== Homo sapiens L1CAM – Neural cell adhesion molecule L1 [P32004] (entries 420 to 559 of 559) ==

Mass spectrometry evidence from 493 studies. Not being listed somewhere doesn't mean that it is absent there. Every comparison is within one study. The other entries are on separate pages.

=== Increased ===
  PLXNB2 siRNA knockdown vs control siRNA, both as clusters [human MDA-MB-231 breast cancer cells]: 2x (n=3)
  cisplatin-resistant vs cisplatin-sensitive [human MDA-MB-231 triple-negative breast cancer cells]: 2.2x (n=3)
  cisplatin-resistant vs cisplatin-sensitive [human MDA-MB-231 triple-negative breast cancer cells]: 1.8x (n=3)
  palbociclib (7 days) vs DMSO, in serum-containing medium [human MDA-MB-231 breast cancer cells]: 2.4x (n=2)
  palbociclib (7 days) vs DMSO, serum-free medium for the last 24 h [human MDA-MB-231 breast cancer cells]: 1.7x (n=3)
  palbociclib (7 days) vs DMSO [serum-free culture medium of human MDA-MB-231 breast cancer cells]: 1.5x (n=3)
  MDA-MB-231 triple-negative breast cancer cells vs non-tumorigenic MCF-10A cells [human MDA-MB-231 breast cancer cells vs human MCF-10A breast epithelial cells]: 40x (n=9)
  differentiation time point 10 vs time point 1 [human iPSC-derived patterned motor neurons]: 8.6x (n=2)
  wheldone (1 µM, 24 h) vs DMSO [human OVCAR3 ovarian cancer cells]: 1.6x (n=3)
  RMC-7977 (168 h) vs DMSO [human PANC-1 pancreatic cancer cells]: 4.2x (n=3)
  JNJ-64619178 plus indisulam (96 h) vs DMSO [human PSN1 pancreatic cancer cells]: 2x (n=8)
  retinoic acid (7 days) vs vehicle [human SH-SY5Y neuroblastoma cells]: 3.6x (n=3)
  differentiated vs undifferentiated, wild type [human SH-SY5Y neuroblastoma cells]: 20x (n=3)
  FT671 vs DMSO, undifferentiated [human SH-SY5Y neuroblastoma cells]: 11x (n=3)
  retinoic acid in 10% FBS for 6 days vs undifferentiated [human SH-SY5Y neuroblastoma cells]: 3.5x (n=3)
  retinoic acid then retinoic acid plus TPA in 10% FBS for 6 days vs undifferentiated [human SH-SY5Y neuroblastoma cells]: 4.5x (n=3)
  retinoic acid in 3% FBS for 6 days vs undifferentiated [human SH-SY5Y neuroblastoma cells]: 1.9x (n=3)
  retinoic acid then retinoic acid plus TPA in 3% FBS for 6 days vs undifferentiated [human SH-SY5Y neuroblastoma cells]: 3.7x (n=3)
  doxycycline-induced EWSR1-FLI1 knockdown vs untreated [human SK-ES-1 Ewing sarcoma cells with doxycycline-inducible EWSR1-FLI1 shRNA]: 1.6x (n=3)
  3D culture vs 2D culture [human SK-HEP-1 hepatocellular carcinoma cells]: 2.5x (n=4)
  8 days vs 0 min of differentiation [human pluripotent stem cells differentiating into cerebral organoids]: 2.9x (n=4)
  MZ1-resistant vs parental [human SUM159 breast cancer cells]: 26x (n=4)
  acidic pH 6.4 vs pH 7.4, both in hypoxia [human SW1222 colorectal cancer cells]: 5x (n=3)
  BAP1 overexpression vs control, after syncytiotrophoblast differentiation [syncytiotrophoblasts differentiated in culture from human trophoblast stem cells]: 1.9x (n=3)
  day 60 vs day 40 [intact dorsal forebrain-enriched telencephalic organoids grown from human H9 embryonic stem cells]: 1.7x (n=3)
  temozolomide for 13 days vs untreated [human U251 glioblastoma cells under continuous temozolomide treatment]: 1.7x (n=5)
  temozolomide for 21 days vs untreated [human U251 glioblastoma cells under continuous temozolomide treatment]: 1.7x (n=5)
  Nutlin-3a (24 h) vs DMSO, in parental cells [human U2OS osteosarcoma cells]: 1.9x (n=10)
  Nutlin-3a (24 h) vs DMSO, in RFX7 knock-out cells [human U2OS osteosarcoma cells]: 1.7x (n=10)
  TBXT-inhibiting DARPin D4 vs control DARPin E3_5, both with non-targeting sgRNA [human UM-Chor1 chordoma cells expressing Cas9]: 1.9x (n=3)
  TBXT-inhibiting DARPin D4 vs control DARPin E3_5, both with IGFBP3 knockout [human UM-Chor1 chordoma cells expressing Cas9]: 1.6x (n=3)

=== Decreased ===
  thalidomide-degrader-resistant vs parental [human A1847 ovarian cancer cells]: 35x (n=4)
  CR-1-31-B (10 nM, 36 h) vs DMSO [BRAF-inhibitor-resistant human A375R melanoma cells selected with PLX4032]: 3x (n=4)
  adrenocortical tumour vs normal adrenal tissue [adrenal gland tissue from children]: 2.9x (n=32)
  triple-negative breast tumor vs matched adjacent non-tumor tissue [surgically resected breast tissue from patients with triple-negative breast cancer]: 2.7x (n=9)
  DZNep vs vehicle, mock-infected [primary normal human bronchial epithelial cells (NHBE) grown in culture]: 1.7x (n=6)
  ERRα shRNA knockdown vs control shRNA [human Caki-1 clear cell renal carcinoma cells]: 2.6x (n=3)
  SARS-CoV-2 infection (24 h) vs mock [human Calu-3 cells]: 1.8x (n=3)
  schizophrenia patient-derived vs healthy control-derived [cerebral organoids (35-40 days in vitro) differentiated from human induced pluripotent stem cells]: 1.3x (n=8)
  primary colorectal carcinoma vs normal adjacent mucosa [colon tissue of patients with metastatic colorectal cancer]: 4.5x (n=4)
  colorectal cancer tumor vs adjacent normal tissue [colon tissue from colorectal cancer patients]: 6.1x (n=45)
  FBL knockdown vs scrambled control, 48 h [cultured human cells]: 1.4x (n=3)
  FBL knockdown vs scrambled control, 96 h [cultured human cells]: 1.7x (n=3)
  STM METTL3 inhibitor vs DMSO [secreted proteins in conditioned medium of cultured human cells]: 1.6x (n=4)
  5 µM FRB44 vs untreated [patient-derived GNS166 glioma stem cells cultured as adherent neural stem cell cultures]: 1.6x (n=4)
  5 µM FRB56 vs untreated [patient-derived GNS166 glioma stem cells cultured as adherent neural stem cell cultures]: 1.7x (n=4)
  BRG1 knockout after 8 months vs early time point [human HCT116 colorectal cancer cells]: 1.5x (n=2)
  non-peripartum cardiomyopathy vs healthy donors [left ventricular myocardium of adult women]: 1.4x (n=4)
  HCMV infection (72 h) vs mock, in ZAP knockout cells [human HFF-1 foreskin fibroblasts]: 1.6x (n=4)
  vaccinia virus 12 h vs 18 h mock [human HFFF-TERT fibroblasts]: 1.4x (n=3)
  vaccinia virus 18 h vs 18 h mock [human HFFF-TERT fibroblasts]: 1.5x (n=3)
  narciclasine (24 h) vs DMSO [human HMC3 microglial cells]: 5x (n=3)
  Torin2 (24 h) vs DMSO [human HMC3 microglial cells]: 1.9x (n=3)
  10 µM DUBTAC A1 (48 h) vs DMSO [human Huh7 cells]: 1.5x (n=3)
  induced hepatocytes vs iPSCs, both control [induced hepatocytes differentiated from human iPSCs in culture vs human induced pluripotent stem cells]: 3.2x (n=5)
  day 1 vs day 0 of neuronal differentiation [H9 human embryonic stem cells differentiating into induced neurons by NGN2 induction]: 2.2x (n=2)
  day 2 vs day 0 of neuronal differentiation [H9 human embryonic stem cells differentiating into induced neurons by NGN2 induction]: 1.7x (n=2)
  day 4 vs day 0 of neuronal differentiation [H9 human embryonic stem cells differentiating into induced neurons by NGN2 induction]: 1.5x (n=2)
  Crohn's disease vs healthy control [intestinal biopsies (ileum or colon) from newly diagnosed, treatment-naive patients and healthy controls]: 1.8x (n=67)
  iPSC-derived endothelial cells (day 21) vs undifferentiated iPSCs [human iPSC-derived endothelial cells vs human induced pluripotent stem cells]: 3.2x (n=3)
  basal-out suspension culture vs Matrigel culture, both in differentiation medium for 6 days [human jejunal enteroids derived from adult stem cells]: quantified only in Matrigel enteroids (n=4)
  apical-out suspension culture vs Matrigel culture, both in differentiation medium for 6 days [human jejunal enteroids derived from adult stem cells]: quantified only in Matrigel enteroids (n=4)
  erdafitinib-resistant vs parental [human JMSU1 bladder cancer cells]: 7.7x (n=3)
  pitavastatin plus GGPP vs pitavastatin alone, in BRAF-inhibitor resistant cells [human K029A melanoma cells]: 1.5x (n=3)
  TGF-β1 (96 h) vs untreated [culture medium of human kidney PDGFRβ+ mesenchymal cells]: 1.5x (n=3)
  CL1-5 cell line vs CL1-0 cell line [membrane proteins from human lung adenocarcinoma cell lines]: quantified only in CL1-0 (n=3)
  co-culture with neural progenitor cells vs spheroids alone [human MCF-7 breast cancer cells FACS-sorted from 3D spheroids]: 2.4x (n=4)
  STARD7 shRNA knockdown vs control shRNA [human MCF7 breast cancer cells]: 2.2x (n=3)
  IFNγ (250 U/ml, 48 h) vs untreated [human MD55A3 melanoma cells]: 2.5x (n=2)
  Melbourne Medium vs conventional DMEM, both in 2D culture [human MDA-MB-231 breast cancer cells]: 3x (n=4)
  actinomycin D (18 h) vs untreated [human MDA-MB-231 breast cancer cells]: 1.6x (n=5)
  CX-5461 (18 h) vs untreated [human MDA-MB-231 breast cancer cells]: 1.9x (n=5)
  BMH-21 (18 h) vs untreated [human MDA-MB-231 breast cancer cells]: 2.5x (n=5)
  WEHI-092 (10 µM, 24 h) vs DMSO [human MDA-MB-231 breast cancer cells]: 1.5x (n=4)
  talazoparib (50 nM, 48 h) vs DMSO [human MEL202 R625G-DEG (SF3B1 revertant, degron knock-in) uveal melanoma cells]: 1.4x (n=2)
  IGF1 supplementation vs none, day 5 of differentiation [primary human myotubes differentiated in culture from skeletal muscle myoblasts in serum-free medium]: 1.5x (n=4)
  IGF1 supplementation vs none, day 7 of differentiation [primary human myotubes differentiated in culture from skeletal muscle myoblasts in serum-free medium]: 2.3x (n=4)
  IGF1 supplementation vs none, day 8 of differentiation [primary human myotubes differentiated in culture from skeletal muscle myoblasts in serum-free medium]: 3.2x (n=4)
  IGF1 supplementation vs none, day 9 of differentiation [primary human myotubes differentiated in culture from skeletal muscle myoblasts in serum-free medium]: 3x (n=4); this study has 2 more such comparisons
  ALKAL2 (24 h) vs untreated [human NB1 neuroblastoma cells]: 1.4x (n=2)
  IFN-γ (24 h) vs no IFN-γ, both with PTP4A1 siRNA [human NCI-H1944 lung adenocarcinoma cells]: 1.4x (n=3)
  day 120 vs day 40 in hSYN1::dTomato+ neurons [hSYN1::dTomato-positive cells FACS-sorted from telencephalic organoids grown from human H9 dual reporter stem cells]: 1.5x (n=3)
  ATG9A knockout vs sgGAL4 control [cell surface proteins of human OVCAR-8 ovarian cancer cells]: 1.7x (n=3)
  day 59 duct-like organoids vs day 13 pancreatic progenitors [pancreatic cells differentiated in vitro from human embryonic stem cell line HUES8]: 1.6x (n=3)
  7 days after wounding vs 1 day after wounding [full-thickness skin biopsies from leg wounds of healthy older adults]: 1.7x (n=14)
  2% DMSO vs N2B27 medium without DMSO [human naive pluripotent stem cells differentiated in 2D culture toward trophectoderm]: 1.6x
  CPSF6 knockdown vs non-silencing control, both at 37 °C [human U-2 OS osteosarcoma cells]: 1.9x (n=4)
  CPSF6 knockdown vs non-silencing control, both at 32 °C [human U-2 OS osteosarcoma cells]: 1.5x (n=4)
  CPSF6 knockdown vs non-silencing control, both at 39 °C [human U-2 OS osteosarcoma cells]: 1.7x (n=4)
  H2O2 (20 min) vs untreated [chromatin fraction of human U2OS cells]: 3.6x (n=4)
  H2O2 (60 min) vs untreated [chromatin fraction of human U2OS cells]: 2.4x (n=4)
  etoposide-resistant WERI-ETOR vs parental WERI-RB1 [human WERI-RB1 retinoblastoma cells]: 2.3x (n=5)

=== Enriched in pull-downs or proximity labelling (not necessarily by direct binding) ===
  anti-PD-L1 proximity biotinylation pull-down vs IgG1 isotype control [streptavidin pull-downs of surface proximity-biotinylated proteins from human BLM melanoma cells]: 3.9x (n=3)
  furan-biotin BF with NBS oxidation vs DMSO only [avidin pull-downs from cultured human epithelial cells surface-labelled on ice]: quantified only in BF + NBS (n=3)
  furan-biotin BF6 with NBS oxidation vs DMSO only [avidin pull-downs from cultured human epithelial cells surface-labelled on ice]: quantified only in BF6 + NBS (n=3)
  biotinylated glycoproteins vs non-biotinylated background, TECPR2 mutant cells [cell surface of human 293T cells]: 420x (n=4)
  GFP-TSPN6 pull-down vs GFP alone [anti-GFP pull-downs from human MCF-7 cells overexpressing GFP-tagged proteins vs anti-GFP pull-downs from human MCF-7 cells overexpressing GFP]: quantified only in GFP-TSPN6 (n=4)
  biotin-labelled surface pull-down vs no-biotin control [surface-biotinylated proteins from human NCH82 glioblastoma cells]: quantified only in NCH82 biotin (n=3)
  HILPDA-TurboID pull-down vs NES-TurboID pull-down [streptavidin pull-downs from human RCC4 clear cell renal carcinoma cells expressing TurboID fusions]: quantified only in HILPDA bait (n=2)
  mouse anti-ITM2B pull-down vs mouse IgG control [anti-ITM2B immunoprecipitates from post-mortem human retina]: 12x (n=3, technical repeats)

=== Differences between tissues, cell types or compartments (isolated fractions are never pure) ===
  late vs early endosomes, infected without amphotericin B [Homo sapiens A549 cells]: 1.5x lower (n=3)
  density fraction 7 (mitochondria-enriched EVs) vs fraction 4 (endo-lysosomal-enriched EVs) [extracellular vesicles isolated by density gradient from postmortem brain tissue of individuals with Alzheimer's disease]: 1.6x lower (n=8)
  density fraction 8 vs fraction 1 [extracellular vesicles isolated by density gradient from postmortem brain tissue of individuals with Alzheimer's disease]: 3x lower (n=5)
  CAF secretome vs colorectal cancer cell secretome [Homo sapiens culture medium]: 2.2x lower (n=9)
  artery vs adjacent parenchyma, non-demented control [Homo sapiens]: 1.7x lower (n=4)
  isolated cerebral vessels vs bulk cortical tissue [cortical brain tissue of healthy adult humans]: 9.9x lower (n=4)
  FOXJ1-positive vs FOXJ1-negative epithelium [laser-microdissected epithelial cells from human fallopian tube lesions and high-grade serous carcinoma]: 2x higher (n=25)
  fibroblasts vs iPSCs [Homo sapiens]: 1.4x higher (n=3)
  foreskin fibroblasts vs H9 embryonic stem cells [Homo sapiens]: 2.3x higher (n=3)
  foreskin fibroblasts vs HS980 embryonic stem cells [Homo sapiens]: 1.7x higher (n=3)
  HepG2 cells vs PH5CH hepatocytes [Homo sapiens]: 3.8x lower (n=3)
  hiPS cells vs HEK293 cells, both carrying inducible KRAB-dCas9 [Homo sapiens]: 6.5x lower (n=3)
  KURAMOCHI vs OVSAHO cells [Homo sapiens]: 5.8x lower (n=6)
  KURAMOCHI vs NIHOVCAR3 cells [Homo sapiens]: 1.9x lower (n=6)
  KURAMOCHI vs CAOV3 cells [Homo sapiens]: 8x lower (n=6)
  nucleus vs cytosol [human neural stem cells]: 2.7x higher (n=4)
  large EVs vs small EVs, both from non-demented controls [Homo sapiens prefrontal cortex]: 3.8x higher (n=3, technical repeats)
  RS4;11 B-ALL cells vs EBV B lymphoblastoid cells [Homo sapiens cell surface]: 16x higher (n=3)
  SCC-25 cells vs HSC-6 cells [Homo sapiens]: quantified only in HSC-6 (n=3)
  spinal cord vs cerebral cortex [formalin-fixed paraffin-embedded mid-gestation human fetal brain tissue (14-16 gestational weeks)]: 11x higher (n=6)
  small extracellular vesicles vs cell lysate [human SW480 colorectal cancer cells]: quantified only in SW480 sEV (n=3)
  large extracellular vesicles vs cell lysate [human SW480 colorectal cancer cells]: quantified only in SW480 lEV (n=3)
  small extracellular vesicles vs cell lysate [human SW620 colorectal cancer cells]: quantified only in SW620 sEV (n=3)
  large extracellular vesicles vs cell lysate [human SW620 colorectal cancer cells]: quantified only in SW620 lEV (n=3)
  extracellular vesicles vs whole cell lysate [Homo sapiens trophectoderm stem cells]: 28x higher (n=6)
  white matter vs cortex in control brain [laser-microdissected formalin-fixed post-mortem human brain tissue]: 15x lower (n=3)

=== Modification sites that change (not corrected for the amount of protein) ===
  S1178 phosphorylation (P32004): vvDD-IL2 vaccinia virus infection vs mock [human PANC-1 pancreatic carcinoma cells]: 1.4x lower (n=4)
  S1181 phosphorylation (P32004): 4 days vs 0 min of differentiation [human pluripotent stem cells differentiating into cerebral organoids]: 1.8x higher (n=4)
  S1181 phosphorylation (P32004): 8 days vs 0 min of differentiation [human pluripotent stem cells differentiating into cerebral organoids]: 11x higher (n=4)
  S1190 phosphorylation (P32004): 10% serum (10 min) vs untreated [human ML-1 cells]: 51x lower (n=4)
  S1190 phosphorylation (P32004): cisplatin for 24 h vs untreated, V5-CT45 cells [human OVCAR5 ovarian cancer cells]: 2.1x higher (n=4)
  S1190 and/or S1194 phosphorylation (P32004): CT45 siRNA vs control siRNA, carboplatin [human 59M ovarian cancer cells]: quantified only in siCtrl carboplatin (n=4)
  S1191 phosphorylation (P32004): CT45 siRNA vs control siRNA, carboplatin [human 59M ovarian cancer cells]: quantified only in siCtrl carboplatin (n=4)
  S1191 phosphorylation (P32004): 10% serum (10 min) vs untreated [human ML-1 cells]: 71x higher (n=4)
  S1194 phosphorylation (P32004): 10% serum (10 min) vs untreated [human ML-1 cells]: 2.5x higher (n=4)
  S1194 phosphorylation (P32004): cisplatin for 24 h vs untreated, V5 control cells [human OVCAR5 ovarian cancer cells]: 1.8x higher (n=4)
  S1243 phosphorylation (P32004): CT45 siRNA vs control siRNA, untreated [human 59M ovarian cancer cells]: 2.3x higher (n=4)
  S1244 phosphorylation (P32004): CT45 siRNA vs control siRNA, untreated [human 59M ovarian cancer cells]: 2.3x higher (n=4)
  S1248 phosphorylation (P32004): SCF (30 min) vs untreated [human skin-derived mast cells cultured from skin]: quantified only in SCF 30 min (n=3)
  S1248 phosphorylation (P32004): SCF (30 min) vs untreated [human skin-derived mast cells cultured from foreskin tissue]: quantified only in SCF 30 min (n=3)